Prothrombin (EGK_06305) in Macaca mulatta

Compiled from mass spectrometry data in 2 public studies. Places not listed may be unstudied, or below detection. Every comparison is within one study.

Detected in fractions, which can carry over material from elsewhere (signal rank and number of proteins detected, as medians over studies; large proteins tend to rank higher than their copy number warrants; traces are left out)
blood plasma, depleted of abundant proteins	#20 of 300 (1 study)

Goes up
aqueous humor of rhesus macaques with porcine corneal xenografts | rejection ongoing vs surviving non-rejected graft | 9.2x (n=5)
aqueous humor of rhesus macaques with porcine corneal xenografts | graft rejection vs surviving non-rejected graft | 4.9x (n=5)